Title: pins – LD33695p in Drosophila melanogaster

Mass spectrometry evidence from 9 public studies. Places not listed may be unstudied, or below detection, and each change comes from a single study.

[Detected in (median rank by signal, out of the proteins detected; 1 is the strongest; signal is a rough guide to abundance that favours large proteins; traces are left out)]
S2R+ cells; rank 730 of 4200 (1 study)
testis; rank 1700 of 5700 (1 study)
head; rank 2000 of 5300 (3 studies, 1600 to 2400)
prepupa; rank 2800 of 6900 (1 study)
larva; rank 2800 of 5000 (1 study)

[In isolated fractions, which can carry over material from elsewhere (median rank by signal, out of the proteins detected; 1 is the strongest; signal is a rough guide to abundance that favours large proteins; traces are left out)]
S2 cells, lipid droplets; rank 550 of 4100 (1 study)

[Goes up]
P. entomophila infection (16 h) vs uninfected [dissected guts of adult female Drosophila melanogaster]: 1.9-fold (n=5)

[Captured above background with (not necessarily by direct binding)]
anti-BRP immunoprecipitation vs IgG control [immunoprecipitates from synaptosome preparations of adult Drosophila melanogaster heads]: 7.8-fold (n=4)